**RFC3 (Replication factor C subunit 3) in Homo sapiens [P40938] (entries 1 to 260 of 781)**

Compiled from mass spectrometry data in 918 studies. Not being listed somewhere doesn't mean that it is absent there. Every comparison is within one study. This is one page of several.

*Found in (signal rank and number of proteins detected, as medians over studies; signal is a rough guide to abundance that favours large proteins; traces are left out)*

• 143B cells; #94 of 4500 (1 study)
• HEK293T cells (Homo sapiens with Severe acute respiratory syndrome coronavirus 2); #410 of 5200 (1 study)
• lymphoma cell lines; #830 of 9100 (1 study)
• D283 Med cells; #870 of 9600 (1 study)
• Merkel cell carcinoma xenograft tumor (Homo sapiens with Mus musculus); #940 of 11000 (1 study)
• KYSE-270 cells; #860 of 8300 (1 study)
• LX-2 cells; #950 of 7300 (2 studies, 740 to 1200)
• 293T cells (Homo sapiens with Severe acute respiratory syndrome coronavirus 2); #980 of 7600 (1 study)
• prostate tumor orthograft (Homo sapiens with Mus musculus); #640 of 3000 (1 study)
• CD4+ CAR-T cells; #920 of 5100 (1 study)
• AC16 cells (Homo sapiens with Severe acute respiratory syndrome coronavirus 2); #860 of 4400 (1 study)
• OECM-1 cells; #1100 of 6700 (1 study)
• Jurkat cells; #1100 of 5900 (18 studies, middle half 870 to 1400)
• SK-MEL-147 cells; #1300 of 8000 (1 study)
• SU.86.86 cells; #1300 of 7900 (1 study)
• Huh7 cells (Homo sapiens with Dengue virus); #610 of 1800 (1 study)
• 1321N1 cells; #1500 of 11000 (1 study)
• SK-N-BE(2) cells; #1200 of 6600 (2 studies, 1100 to 1200)
• NALM-6 cells; #1300 of 8100 (1 study)
• JeKo-1 cells; #1100 of 5500 (1 study)
• NLF cells; #880 of 3600 (1 study)
• SK-N-BE(2) cells (Homo sapiens with Human alphaherpesvirus 3); #1100 of 5600 (1 study)
• OMM2.3 cells; #860 of 3300 (1 study)
• Huh7 cells (Homo sapiens with Zika virus); #640 of 1800 (1 study)
• head and neck squamous cell carcinoma tumor; #1500 of 9200 (1 study)
• U1 cells (Homo sapiens with Human immunodeficiency virus 1); #1200 of 6400 (1 study)
• 293T cells; #1100 of 5400 (2 studies, 970 to 1300)
• glioblastoma cells; #1100 of 5400 (4 studies, 78 to 5000)
• BLM cells; #1300 of 7700 (1 study)
• urinary bladder; #610 of 1600 (1 study)
• B-ALL cells; #660 of 1800 (1 study)
• neural stem cells; #1400 of 8400 (2 studies, 1100 to 1700)
• COR-L24 cells; #1400 of 8500 (1 study)
• Huh7 cells (Homo sapiens with Poliovirus); #660 of 1800 (1 study)
• prostate cancer organoids; #1300 of 7100 (1 study)
• PLB-985 cells; #1200 of 5900 (1 study)
• neural progenitor cells; #1400 of 7300 (3 studies, 1200 to 1600)
• ML-2 cells; #1200 of 5800 (1 study)
• HK-2 cells (Homo sapiens with Severe acute respiratory syndrome coronavirus 2); #1100 of 4300 (1 study)
• lymphoblastoid cells; #970 of 3600 (2 studies, 880 to 1100)
• T-REx-293 cells; #1400 of 7100 (2 studies, 1100 to 1700)
• RT-112 cells; #830 of 2600 (1 study)
• KG-1 cells; #1300 of 6000 (1 study)
• NBL-S cells; #1000 of 3900 (1 study)
• mobilized peripheral blood CD34+ cells; #1500 of 8300 (1 study)
• BxPC-3 cells; #960 of 3400 (2 studies)
• induced pluripotent stem cells; #1400 of 7300 (18 studies, middle half 1300 to 1700)
• LM3 cells; #1200 of 5300 (1 study)
• NB4 cells; #1300 of 6000 (1 study)
• glioma stem cells; #1400 of 7000 (3 studies, 1100 to 3200)
• cultured cancer cells; #1600 of 8300 (1 study)
• Huh7 cells (Homo sapiens with Severe acute respiratory syndrome coronavirus 2); #1300 of 5900 (2 studies, 1200 to 1500)
• P12-ICHIKAWA cells; #990 of 3300 (1 study)
• LS180 cells; #1800 of 11000 (1 study)
• PL-21 cells; #1300 of 5700 (1 study)
• lentoid bodies; #1600 of 8700 (1 study)
• hESC-derived organoids; #1500 of 7200 (1 study)
• iPSC-derived cardiac cells; #1400 of 6800 (1 study)
• cancer cell lines; #1400 of 6900 (2 studies, 1400 to 1500)
• MelJuSo cells; #1200 of 5000 (2 studies, 1000 to 1500)
• TEX cells; #1400 of 6800 (1 study)
• CD4+ T cells; #1500 of 7700 (2 studies)
• NCI-H660 cells; #1700 of 9500 (1 study)
• SUP-T1 cells; #910 of 2700 (2 studies, 870 to 960)
• T-ALL cells; #1200 of 4800 (2 studies, 630 to 1800)
• MOLT-16 cells; #1000 of 3400 (1 study)
• PEER cells; #1000 of 3400 (1 study)
• giant cell tumor of bone cells; #1500 of 7000 (1 study)
• HPB-ALL cells; #1000 of 3200 (1 study)
• CCRF-CEM cells; #1100 of 3600 (1 study)
• HMy2.C1R cells; #1600 of 7700 (1 study)
• T24 cells; #1400 of 6400 (2 studies, 1400 to 1500)
• LNCaP-abl cells; #790 of 1900 (1 study)
• ERα-CALUX cells; #1300 of 4700 (1 study)
• ALL-SIL cells; #1100 of 3300 (1 study)
• PNT1A cells; #1300 of 5300 (1 study)
• CD8+ CAR-T cells; #1500 of 6400 (1 study)
• THP-1 cells (Homo sapiens with Semliki Forest virus); #1300 of 4900 (1 study)
• CD34+ hematopoietic stem/progenitor cells; #1500 of 7000 (1 study)
• OVCAR-8 cells; #1500 of 6000 (3 studies, 1400 to 3300)
• KG-1a cells; #1500 of 6000 (1 study)
• SK-MEL-239 cells; #1300 of 4700 (1 study)
• iPSC-derived neuronal cells; #1600 of 7600 (1 study)
• TIG-3 cells; #1500 of 6700 (1 study)
• AML cells; #1400 of 5800 (4 studies, 1300 to 3900)
• KARPAS-45 cells; #1100 of 3400 (1 study)
• embryonic stem cells; #1600 of 7100 (6 studies, 1200 to 2200)
• OCI-AML2 cells; #1400 of 5200 (2 studies, 1200 to 1500)
• LOUCY cells; #1200 of 3600 (1 study)
• bladder cancer cell lines; #1300 of 4900 (1 study)
• KBM-7 cells; #1700 of 7500 (1 study)
• AC16 cells; #1600 of 6500 (2 studies, 1500 to 1600)
• U2OS cells; #1400 of 5200 (18 studies, middle half 1200 to 1700)
• A673 cells; #1500 of 5900 (2 studies, 1100 to 1900)
• WaGa cells (Homo sapiens with Merkel cell polyomavirus); #1300 of 4200 (1 study)
• Mast97 cells; #1800 of 8700 (1 study)
• MAST109 cells; #1800 of 8700 (1 study)
• ventricular zone; #1000 of 2600 (1 study)
• BEAS-2B cells; #1400 of 5100 (2 studies, 1200 to 1600)
• prostate cancer cells; #1800 of 8400 (2 studies, 1600 to 2100)
• iPSC-derived neurons; #1800 of 8100 (3 studies, 810 to 4400)
• TT cells; #1800 of 8100 (1 study)
• A2780 cells; #1600 of 6100 (4 studies, 1500 to 1800)
• Ramos cells; #1300 of 4500 (5 studies, 830 to 2300)
• QBI-293 cells; #1700 of 7000 (1 study)
• iPS cells; #1200 of 3400 (5 studies, 880 to 2000)
• leukemic stem/progenitor cells; #1800 of 7800 (1 study)
• EOL-1 cells; #1500 of 5900 (1 study)
• RS4;11 cells; #1500 of 5800 (1 study)
• cervical squamous cell carcinoma cells; #1600 of 6300 (1 study)
• trophectoderm-like cells; #1900 of 8600 (1 study)
• MV4-11 cells; #1600 of 6300 (6 studies, 1400 to 2500)
• MOLT-4 cells; #1500 of 5600 (2 studies, 1300 to 1800)
• ES-2 cells; #1400 of 4800 (1 study)
• Flp-In T-REx 293 cells; #1800 of 8300 (1 study)
• U937 cells; #1500 of 5800 (5 studies, 860 to 1700)
• Panc 10.05 cells; #1500 of 5500 (1 study)
• H9 embryonic stem cells; #1400 of 4600 (1 study)
• A431 cells; #1600 of 6200 (4 studies, 1500 to 2700)
• blastocyst; #1600 of 5800 (1 study)
• HAP1 cells; #1700 of 7100 (11 studies, middle half 1200 to 1900)
• OCI-AML5 cells; #1600 of 5900 (1 study)
• SKM-1 cells; #1600 of 6000 (1 study)
• HEK293 cells; #1600 of 6000 (46 studies, middle half 1300 to 1900)
• HEK293T cells; #1500 of 5400 (43 studies, middle half 1300 to 2000)
• NB1 cells; #1900 of 8300 (2 studies, 1700 to 2100)
• C-28/I2 cells; #1300 of 3800 (1 study)
• RKO cells; #1500 of 5200 (9 studies, middle half 1400 to 2100)
• HMC3 cells; #1900 of 8100 (2 studies, 1400 to 2400)
• SW480 cells; #1700 of 6700 (8 studies, middle half 1400 to 2100)
• NT2 cells; #1600 of 6100 (2 studies, 1300 to 2000)
• osteosarcoma cells; #1800 of 7100 (1 study)
• ovarian clear cell carcinoma cells; #1700 of 6100 (1 study)
• NCI-H1975 cells; #1900 of 7900 (1 study)
• CHLA-266 cells; #1100 of 2700 (1 study)
• Huh7 cells (Homo sapiens with MERS coronavirus); #1800 of 6900 (1 study)
• SK-MEL-2 cells; #1700 of 6600 (1 study)
• MOLM-13 cells; #1600 of 5800 (3 studies, 640 to 1700)
• hematopoietic stem cells; #1300 of 3500 (1 study)
• OCI-Ly1 cells; #1900 of 7900 (1 study)
• U-87 MG cells; #1800 of 7400 (3 studies, 1700 to 2700)
• Burkitt lymphoma tumor; #1500 of 4900 (1 study)
• SIG-M5 cells; #1600 of 5800 (1 study)
• SK-N-BE(2)-C cells; #1500 of 4700 (1 study)
• SW480 and SW620 cells; #1300 of 3700 (1 study)
• HCT116 cells; #1600 of 5400 (31 studies, middle half 1400 to 1900)
• HepAD38 cells; #1400 of 4400 (1 study)
• UM-UC-3 cells; #1400 of 4100 (2 studies, 1200 to 1600)
• 92-1 cells; #1200 of 2900 (1 study)
• CHME3 cells; #1300 of 3800 (1 study)
• RC-K8 cells; #1900 of 7800 (1 study)
• HEK293 Flp-In cells; #2000 of 8400 (1 study)
• PeTa cells; #1300 of 3700 (1 study)
• Flp-In 293 cells; #1900 of 7700 (1 study)
• HLE-B3 cells; #1500 of 4600 (1 study)
• SD-1 cells; #1700 of 5700 (1 study)
• RPMI-8226 cells; #1700 of 6200 (2 studies, 1600 to 1800)
• Caco-2 cells (Homo sapiens with Severe acute respiratory syndrome coronavirus 2); #1600 of 5100 (4 studies, 1300 to 2200)
• LNCaP AI cells; #1800 of 6700 (1 study)
• Huh7 cells; #1900 of 7300 (10 studies, middle half 1600 to 2100)
• 22Rv1 cells; #1600 of 5100 (8 studies, middle half 1100 to 1700)
• SH-SY5Y cells; #1900 of 7300 (14 studies, middle half 1600 to 2500)
• H4 neuroglioma cells; #1300 of 3500 (1 study)
• soleus muscle; #1700 of 5800 (1 study)
• IGROV1 cells; #1600 of 5200 (1 study)
• GAMG cells; #1900 of 7000 (2 studies, 1800 to 1900)
• SCC61 cells; #1300 of 3300 (1 study)
• tumor pericytes; #1700 of 5600 (1 study)
• memory T cells; #1700 of 5500 (1 study)
• LUHMES cells; #1600 of 4700 (2 studies, 1000 to 2100)
• SW620 cells; #1800 of 6500 (5 studies, 850 to 2200)
• A431/CCKBR cells; #1300 of 3500 (1 study)
• Kasumi-1 cells; #1500 of 4500 (3 studies, 1300 to 2400)
• SQ20B cells; #1300 of 3200 (1 study)
• pancreatic cancer cells; #1800 of 6300 (3 studies, 1800 to 2800)
• DU145 cells; #1800 of 6200 (2 studies, 1000 to 2600)
• HSMM-C3 cells; #1500 of 4100 (1 study)
• KCNR cells; #2100 of 8700 (1 study)
• IMR-32 cells; #1300 of 3200 (1 study)
• LP-1 cells; #2100 of 8100 (1 study)
• OCI cells; #1200 of 2900 (1 study)
• A549 cells (Homo sapiens with Simian adenovirus Y25 with Severe acute respiratory syndrome coronavirus 2); #1800 of 6400 (1 study)
• HEL92.1.7 cells; #1800 of 5800 (1 study)
• HPAC cells; #1800 of 6100 (1 study)
• telencephalic organoids; #1800 of 5900 (1 study)
• K562 cells; #1800 of 6200 (19 studies, middle half 1600 to 2400)
• MD55A3 cells; #2000 of 7700 (1 study)
• peripheral blood leukemia cells; #1700 of 5600 (3 studies, 1700 to 1800)
• mesangial cells; #1900 of 6800 (1 study)
• embryoid bodies; #2000 of 7200 (1 study)
• colon cancer cells; #1800 of 6100 (1 study)
• SET-2 cells; #1800 of 5900 (1 study)
• OVCAR-3 cells; #2200 of 8700 (2 studies, 1800 to 2500)
• MDA-MB-231-LM2 cells; #1700 of 5600 (1 study)
• UT-7 cells; #1800 of 5900 (1 study)
• PSN1 cells; #2200 of 8900 (1 study)
• Huh7 cells (Homo sapiens with SARS coronavirus); #1900 of 6500 (1 study)
• A549 cells (Homo sapiens with Human adenovirus C serotype 5); #1800 of 5600 (1 study)
• SU-DIPGXIII cells; #1200 of 2600 (1 study)
• T47D cells; #1800 of 5700 (4 studies, 1500 to 2500)
• activated CD4+ T cells; #1400 of 3400 (1 study)
• ME-1 cells; #1800 of 5800 (1 study)
• SK-MEL-28 cells; #2000 of 7000 (2 studies, 1900 to 2100)
• Mono-Mac-6 cells; #1800 of 6000 (1 study)
• HT-1080 cells; #1700 of 5000 (5 studies, 1200 to 2200)
• MM.1S cells; #1800 of 5900 (7 studies, 1700 to 2600)
• SaOS-2 cells; #1800 of 5400 (2 studies, 1700 to 1800)
• A375R cells; #1800 of 5600 (1 study)
• RD cells; #2100 of 7700 (2 studies, 2000 to 2300)
• OE33 cells; #1600 of 4600 (2 studies, 1500 to 1700)
• HSB-2 cells; #1400 of 3300 (1 study)
• HUVEC-CS cells; #1900 of 5900 (1 study)
• HD-MB03 cells; #1600 of 4300 (2 studies, 1600 to 1700)
• NCI-H2030 cells; #1800 of 5600 (2 studies, 1500 to 2200)
• naive T cells; #1800 of 5400 (1 study)
• peripheral blood AML blasts; #1800 of 5500 (1 study)
• Caco-2 cells; #1800 of 5200 (5 studies, 1200 to 2700)
• MIA PaCa-2 cells; #1900 of 6100 (9 studies, middle half 1900 to 2400)
• Huh1 cells; #1900 of 5900 (2 studies, 1800 to 2000)
• H460 cells; #1700 of 4800 (2 studies, 1600 to 1800)
• colorectal cancer organoids; #2000 of 6300 (2 studies, 1700 to 2200)
• hCMEC/D3 cells; #1900 of 5500 (2 studies, 1600 to 2100)
• NCI-H23 cells; #1800 of 5400 (2 studies, 1500 to 2200)
• SNU-C5 cells (Homo sapiens with Escherichia coli); #2400 of 9100 (1 study)
• Hep3B2.1-7 cells; #2000 of 6600 (1 study)
• NT2-D1 cells; #1800 of 4800 (1 study)
• H4 cells; #1800 of 5100 (1 study)
• CD34+ bone marrow cells; #1600 of 4100 (1 study)
• MDA-MB-435 cells; #1100 of 2000 (1 study)
• LS1034 cells; #2300 of 7900 (1 study)
• SCC13 cells; #1700 of 4400 (1 study)
• LNCaP cells; #2000 of 6100 (6 studies, 1600 to 2700)
• A549-ACE2 cells; #1900 of 5700 (3 studies, 1500 to 2700)
• A375 cells; #2000 of 6000 (13 studies, middle half 1700 to 2100)
• NCI-H1568 cells; #2200 of 7200 (1 study)
• BE(2)-C cells; #1900 of 5400 (2 studies, 1200 to 2600)
• hTERT RPE-1 cells; #2200 of 7100 (3 studies, 1300 to 3200)
• pluripotent stem cells; #1900 of 5600 (1 study)
• A549 cells (Homo sapiens with Influenza A virus); #2200 of 7100 (4 studies, 1400 to 3200)
• OPM-2 cells; #2300 of 8100 (1 study)
• MM6 cells; #2000 of 5900 (1 study)
• OCI-AML3 cells; #1700 of 4300 (3 studies, 1100 to 1900)
• MEL202 R625G-DEG cells; #2300 of 7900 (1 study)
• MO3.13 cells; #1300 of 2400 (2 studies, 1000 to 1600)
• HL-60 cells; #1900 of 5500 (4 studies, 840 to 3000)
• A549-ACE2 cells (Homo sapiens with Severe acute respiratory syndrome coronavirus 2); #2000 of 5700 (3 studies, 1600 to 3000)
• LN-18 cells; #1200 of 2300 (1 study)
• EA.hy926 cells; #2300 of 7900 (2 studies, 2000 to 2600)
• neuroblastoma cells; #1400 of 2700 (2 studies, 880 to 1800)
• iPSC-derived midbrain progenitor cells; #2100 of 6700 (1 study)
• stem cell-derived cerebral organoids; #2000 of 5600 (1 study)
• MKL-1 cells (Homo sapiens with Merkel cell polyomavirus); #1600 of 3900 (1 study)
• KM12 cells; #2000 of 5500 (2 studies, 1600 to 2300)
• T cells; #1700 of 4200 (6 studies, 1200 to 2000)
• iPSC-derived podocytes; #1500 of 3400 (1 study)
• N/TERT keratinocytes; #1800 of 4700 (1 study)
• K029A cells; #2200 of 6600 (1 study)
• A549-ACE2 cells (Homo sapiens with Severe acute respiratory syndrome-related coronavirus); #2000 of 5700 (1 study)
• Expi293F cells; #1600 of 3400 (1 study)
• gastric cancer cell lines; #2300 of 7500 (1 study)